## Mus musculus Acot7, Cytosolic acyl coenzyme A thioester hydrolase (entries 1 to 241 of 483)

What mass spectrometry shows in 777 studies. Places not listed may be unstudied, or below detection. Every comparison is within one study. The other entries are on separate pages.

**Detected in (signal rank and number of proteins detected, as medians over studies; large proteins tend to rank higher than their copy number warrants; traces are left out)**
midbrain  rank 41 of 5100 (1 study)
hippocampal neurons  rank 93 of 7300 (2 studies, 68 to 120)
cultured hippocampal neurons  rank 120 of 4400 (1 study)
brainstem  rank 130 of 5000 (2 studies)
corpus callosum  rank 180 of 5100 (2 studies, 170 to 190)
spinal cord  rank 170 of 3300 (6 studies, 84 to 300)
C2C12 cells  rank 230 of 6100 (2 studies, 61 to 410)
round spermatids  rank 240 of 6100 (2 studies, 220 to 260)
thalamus  rank 230 of 5200 (2 studies, 190 to 260)
dorsal root ganglion  rank 290 of 7900 (3 studies, 230 to 960)
mixed forebrain culture  rank 190 of 3300 (1 study)
hippocampal CA pyramidal cell layer  rank 210 of 3800 (1 study)
brain  rank 230 of 4300 (47 studies, middle half 150 to 400)
hippocampus  rank 230 of 4100 (47 studies, middle half 170 to 330)
cortico-hippocampal neurons  rank 220 of 3800 (1 study)
hypothalamus  rank 230 of 3900 (9 studies, middle half 140 to 290)
nucleus accumbens  rank 150 of 1700 (4 studies, 56 to 570)
cerebral cortex  rank 240 of 4400 (16 studies, middle half 220 to 520)
primary neurons  rank 270 of 5000 (2 studies, 150 to 390)
prefrontal cortex  rank 290 of 5600 (4 studies, 200 to 540)
frontal cortex  rank 250 of 4200 (3 studies, 230 to 600)
striatum  rank 270 of 4700 (11 studies, middle half 200 to 480)
NSC-34 cells  rank 320 of 6300 (1 study)
sciatic nerve  rank 300 of 5500 (6 studies, 160 to 840)
peripheral nerve  rank 230 of 2900 (1 study)
mini-oocytes  rank 330 of 6000 (1 study)
medial forebrain bundle  rank 160 of 1500 (1 study)
NCU10K cells  rank 260 of 3600 (1 study)
forebrain excitatory neurons  rank 300 of 4700 (1 study)
ventral mesencephalon  rank 170 of 1500 (1 study)
cerebellum  rank 260 of 3500 (12 studies, middle half 190 to 300)
cortical neurons (Mus musculus with West Nile virus)  rank 310 of 4800 (1 study)
olfactory bulb  rank 270 of 3600 (3 studies, 200 to 500)
dentate gyrus granule cell layer  rank 280 of 3700 (1 study)
cortex  rank 230 of 2500 (5 studies, 150 to 440)
ventral tegmental area  rank 260 of 3200 (1 study)
lung tumor  rank 320 of 5000 (2 studies, 280 to 370)
cortical neurons  rank 340 of 4900 (9 studies, middle half 180 to 400)
spermatocytes  rank 430 of 7000 (1 study)
cytotoxic T cells  rank 440 of 6600 (5 studies, 320 to 470)
dentate gyrus  rank 340 of 3800 (2 studies, 200 to 470)
neuroblastoma tumor  rank 500 of 8200 (2 studies, 260 to 740)
natural killer cells  rank 380 of 4600 (1 study)
thymus  rank 490 of 7800 (3 studies, 390 to 970)
cardiac endothelial cells  rank 260 of 2100 (1 study)
motor cortex  rank 260 of 2100 (1 study)
Hepa 1-6 cells  rank 440 of 6100 (2 studies, 370 to 520)
γδT17 cells  rank 440 of 6100 (1 study)
sperm  rank 380 of 4200 (3 studies, 350 to 930)
medial prefrontal cortex  rank 290 of 2400 (1 study)
hippocampal slice culture  rank 260 of 1800 (1 study)
forebrain  rank 420 of 4700 (2 studies, 200 to 640)
C2C12 myoblasts  rank 260 of 1700 (1 study)
tenocytes  rank 500 of 6200 (1 study)
caudate putamen  rank 240 of 1500 (1 study)
Hoxb8 progenitor cells  rank 440 of 4800 (1 study)
Purkinje cells  rank 330 of 2600 (1 study)
AML12 cells  rank 420 of 4100 (3 studies, 400 to 600)
mammary tumor cells  rank 350 of 2800 (2 studies, 300 to 400)
nucleus pulposus  rank 440 of 4300 (1 study)
orthotopic ovarian tumor  rank 220 of 930 (1 study)
CLU177 cells  rank 450 of 4100 (1 study)
mast cells  rank 580 of 6600 (1 study)
MutuDC cells  rank 600 of 6400 (1 study)
neural retina  rank 590 of 6200 (2 studies, 280 to 900)
activated T cells  rank 360 of 2300 (1 study)
alveolar type 2 cells  rank 460 of 3700 (1 study)
large intestine  rank 650 of 7300 (1 study)
pericytes  rank 540 of 5000 (1 study)
preMegE bone marrow progenitors  rank 500 of 4200 (1 study)
iKras PDAC cells  rank 570 of 5100 (1 study)
Ba/F3 cells  rank 560 of 4900 (3 studies, 550 to 1600)
cardiac outflow tract  rank 640 of 6200 (1 study)
retina  rank 500 of 3800 (14 studies, middle half 430 to 640)
lineage-negative bone marrow cells  rank 510 of 4000 (1 study)
activated CD4+ T cells  rank 560 of 4600 (2 studies, 420 to 690)
astrocytes  rank 680 of 6800 (2 studies, 660 to 700)
Pfa1 embryonic fibroblasts  rank 360 of 1900 (1 study)
hepatoma cells  rank 770 of 8600 (1 study)
calvarial osteoblasts  rank 580 of 4800 (1 study)
B16-F10 cells  rank 740 of 7400 (1 study)
gonadal white adipocytes  rank 750 of 7600 (1 study)
MII oocytes  rank 620 of 5200 (3 studies, 600 to 850)
blood progenitor cells  rank 780 of 8300 (1 study)
suprachiasmatic nucleus  rank 340 of 1500 (1 study)
granulosa cells  rank 490 of 3200 (1 study)
activated splenocytes  rank 630 of 5000 (1 study)
late 2-cell embryo  rank 650 of 5200 (2 studies, 480 to 820)
lung adenocarcinoma cells  rank 680 of 5500 (1 study)
T cells  rank 720 of 6100 (3 studies, 390 to 1000)
Neuro-2a cells  rank 670 of 5200 (4 studies, 29 to 1100)
CD8+ T cells  rank 750 of 6500 (15 studies, middle half 480 to 950)
preCFU-E bone marrow progenitors  rank 620 of 4400 (1 study)
hematopoietic progenitor cells  rank 760 of 6600 (1 study)
late 1-cell embryo  rank 680 of 5200 (2 studies, 550 to 810)
blood myeloid cells  rank 730 of 6000 (1 study)
pancreatic cancer cells  rank 820 of 7100 (1 study)
type II pneumocytes  rank 390 of 1600 (1 study)
spinal cord macrophages  rank 890 of 8400 (1 study)
Th2 cells  rank 830 of 7200 (2 studies, 260 to 1400)
Hoxb8-derived neutrophils  rank 610 of 3900 (1 study)
monocytic MDSCs  rank 420 of 1900 (1 study)
IMG microglial cells  rank 870 of 7700 (2 studies, 510 to 1200)
embryonic fibroblasts  rank 690 of 4800 (26 studies, middle half 460 to 970)
colonic mucus  rank 390 of 1500 (1 study)
hematopoietic stem cells  rank 720 of 5100 (2 studies, 560 to 870)
small cell lung cancer cells  rank 770 of 5700 (1 study)
N9 microglia  rank 810 of 6300 (1 study)
testis  rank 760 of 5500 (8 studies, middle half 610 to 950)
posterior presomitic mesoderm  rank 880 of 7400 (1 study)
Hoxb8-FL cells  rank 520 of 2600 (1 study)
embryonic cerebral cortex  rank 810 of 6200 (2 studies, 580 to 1000)
Y1 cells  rank 600 of 3400 (1 study)
bone marrow inflammatory monocytes  rank 860 of 6700 (1 study)
bEnd.3 cells  rank 790 of 5300 (2 studies, 570 to 1000)
LM3 cells  rank 820 of 5800 (1 study)
CGR8 cells  rank 850 of 6000 (1 study)
MEF cells  rank 800 of 5100 (1 study)
full-grown oocytes  rank 630 of 3200 (2 studies, 180 to 1100)
Pfa1 cells  rank 720 of 4100 (1 study)
primary myoblasts  rank 810 of 5000 (2 studies, 270 to 1400)
Hoxb8-derived macrophages  rank 750 of 4300 (1 study)
ML-1 cells  rank 960 of 7000 (1 study)
T-cell blasts  rank 760 of 4100 (1 study)
LSK hematopoietic stem and progenitor cells  rank 460 of 1500 (1 study)
jejunum  rank 880 of 5400 (3 studies, 660 to 2200)
BV-2 cells  rank 930 of 6000 (5 studies, 580 to 1200)
lung  rank 850 of 5000 (22 studies, middle half 620 to 1300)
bone marrow-derived macrophages (Mus musculus with Mycobacterium avium)  rank 560 of 2100 (1 study)
induced regulatory T cells  rank 750 of 3800 (1 study)
RAW264.7 cells  rank 860 of 4900 (5 studies, 620 to 1200)
right atrium  rank 920 of 5500 (2 studies, 420 to 1400)
intestinal epithelial cells  rank 1100 of 7300 (1 study)
NIH-3T3 cells  rank 840 of 4600 (8 studies, middle half 680 to 990)
cecum  rank 820 of 4200 (1 study)
C2C12 myotubes  rank 770 of 3700 (4 studies, 360 to 1200)
cortical cultures (Mus musculus with Human alphaherpesvirus 1)  rank 820 of 4100 (1 study)
osteoclasts  rank 770 of 3400 (1 study)
lymph node fibroblastic reticular cells  rank 690 of 2800 (1 study)
MPC3 cells  rank 670 of 2500 (1 study)
distal colon  rank 1000 of 6000 (1 study)
cancer-associated fibroblasts  rank 1000 of 5500 (1 study)
podocytes  rank 1000 of 5500 (2 studies, 650 to 1400)
stomach  rank 1200 of 7700 (3 studies, 920 to 1400)
Th17 cells  rank 930 of 4600 (2 studies, 480 to 1400)
muscle satellite cells  rank 720 of 2700 (1 study)
bone marrow neutrophils  rank 880 of 4000 (3 studies, 500 to 1000)
left atrium  rank 1000 of 5300 (2 studies, 430 to 1600)
colon (Mus musculus with Citrobacter rodentium)  rank 960 of 4700 (1 study)
left ventricle  rank 970 of 4800 (5 studies, 470 to 1400)
bone marrow monocytes  rank 900 of 4100 (1 study)
germinal vesicle oocytes  rank 860 of 3800 (2 studies, 860 to 870)
ovary  rank 1200 of 6900 (2 studies, 1100 to 1200)
lung fibroblasts  rank 1200 of 7100 (1 study)
bone marrow-derived dendritic cells  rank 760 of 2900 (2 studies, 520 to 1000)
Paneth cells (Mus musculus with Salmonella enterica)  rank 970 of 4600 (1 study)
circle of Willis  rank 910 of 4000 (1 study)
lung tumor-derived cells  rank 610 of 1800 (1 study)
CD4+ T cells  rank 1100 of 6100 (9 studies, middle half 810 to 1400)
brain interstitial fluid  rank 330 of 510 (1 study)
cortical astrocytes  rank 1200 of 6500 (1 study)
right ventricle  rank 1000 of 4900 (3 studies, 480 to 1300)
cortical cultures  rank 960 of 4200 (1 study)
immortalized bone marrow-derived macrophages  rank 980 of 4400 (5 studies, 810 to 1400)
anterior presomitic mesoderm  rank 1300 of 7500 (1 study)
proximal colon  rank 1200 of 5900 (1 study)
3T3-L1 adipocytes  rank 820 of 3000 (1 study)
skin fibroblasts  rank 1100 of 5400 (1 study)
LLC cells  rank 1100 of 5500 (1 study)
J774A.1 cells  rank 1200 of 5900 (1 study)
colon tuft cells  rank 430 of 830 (1 study)
Paneth cells  rank 1000 of 4600 (1 study)
small intestine  rank 1200 of 6000 (2 studies, 1000 to 1300)
kidney medullary cells  rank 980 of 4200 (1 study)
preosteoclasts  rank 1100 of 5600 (1 study)
blood basophils  rank 940 of 3700 (1 study)
blood plasma  rank 760 of 2400 (1 study)
leukemia stem cells  rank 1200 of 6100 (2 studies, 1200 to 1300)
kidney glomerulus  rank 1500 of 8800 (1 study)
cone photoreceptors  rank 530 of 1100 (1 study)
oocytes  rank 720 of 2000 (7 studies, 270 to 1600)
cardiomyocytes  rank 680 of 1800 (3 studies, 500 to 1200)
TtT/GF cells  rank 720 of 2000 (1 study)
heart  rank 1000 of 3800 (30 studies, middle half 860 to 1300)
somites  rank 1400 of 7500 (1 study)
bone marrow-derived macrophages  rank 990 of 3600 (13 studies, middle half 740 to 1000)
colon secretory progenitor cells  rank 560 of 1100 (1 study)
morula  rank 950 of 3300 (3 studies, 580 to 1000)
thoracic aorta  rank 1500 of 7900 (1 study)
neocortex  rank 1200 of 5100 (1 study)
BMA3.1A7 cells  rank 1300 of 5500 (1 study)
glomeruli  rank 1700 of 9700 (1 study)
spleen T cells  rank 980 of 3300 (1 study)
8-cell embryo  rank 740 of 1900 (4 studies, 670 to 860)
2-cell embryo  rank 740 of 1800 (2 studies, 710 to 770)
B16 cells  rank 1300 of 5600 (1 study)
bone marrow-derived dendritic cells (Mus musculus with Murine coronavirus)  rank 870 of 2600 (1 study)
heart left ventricle  rank 1100 of 4200 (5 studies, 710 to 1500)
skin  rank 1300 of 5400 (2 studies, 960 to 1600)
colon  rank 1000 of 3400 (11 studies, middle half 730 to 1200)
mIMCD-3 cells  rank 1200 of 5100 (2 studies, 1000 to 1400)
MH22a cells  rank 1400 of 6300 (1 study)
lymph node T cells  rank 1500 of 7000 (1 study)
fibroblasts  rank 1400 of 6400 (2 studies, 750 to 2100)
heart infarct border zone  rank 950 of 2900 (1 study)
4-cell embryo  rank 730 of 1700 (4 studies, 640 to 810)
ascites  rank 680 of 1500 (2 studies, 410 to 960)
bronchoalveolar lavage fluid  rank 780 of 1900 (2 studies, 700 to 860)
ileum  rank 1100 of 3600 (2 studies, 750 to 1400)
inhibitory forebrain neurons  rank 1100 of 3800 (1 study)
oocytes and preimplantation embryos  rank 940 of 2600 (1 study)
gastruloids  rank 1300 of 5000 (1 study)
visceral adipose tissue  rank 1500 of 6300 (2 studies, 1400 to 1600)
macrophages  rank 1400 of 5500 (2 studies, 1300 to 1500)
embryonic stem cells  rank 1300 of 4900 (26 studies, middle half 1100 to 1600)
CT26 cells  rank 870 of 2100 (1 study)
intestine  rank 1700 of 7600 (3 studies, 880 to 2900)
hepatocytes  rank 1600 of 6600 (3 studies, 1300 to 3100)
bone marrow  rank 1300 of 4400 (4 studies, 950 to 1600)
colon absorptive progenitor cells  rank 780 of 1600 (1 study)
pancreatic cancer organoids  rank 1400 of 5100 (1 study)
spleen  rank 1600 of 6600 (11 studies, middle half 1400 to 1900)
cultured microglia  rank 1600 of 7000 (1 study)
subcutaneous adipose tissue  rank 1500 of 6200 (2 studies, 1500 to 1600)
1-cell embryo  rank 880 of 2000 (2 studies, 860 to 900)
colon crypt stem cells  rank 810 of 1600 (1 study)
small intestine epithelium  rank 1300 of 4200 (2 studies, 1100 to 1600)
embryo head  rank 1800 of 7400 (1 study)
AML cells  rank 1600 of 5600 (1 study)
neural progenitor cells  rank 1400 of 4600 (2 studies, 650 to 2200)
spermatogonia  rank 1600 of 5900 (2 studies, 880 to 2400)
gonadal adipose tissue  rank 1700 of 6400 (1 study)
mesangial cells  rank 1300 of 3500 (1 study)
immortalized macrophages  rank 1300 of 3400 (2 studies, 560 to 2000)
pluripotent stem cells  rank 1800 of 7000 (1 study)
muscle stem cells  rank 1700 of 5900 (2 studies, 360 to 3000)
colon epithelial cells  rank 1500 of 4700 (5 studies, 320 to 2700)
brown adipose tissue  rank 1500 of 4700 (8 studies, middle half 1400 to 1700)
metaphase II oocytes  rank 910 of 1600 (1 study)
neural stem cells  rank 1500 of 4000 (3 studies, 1100 to 2700)
subcutaneous white adipose tissue  rank 1800 of 6100 (3 studies, 1400 to 1800)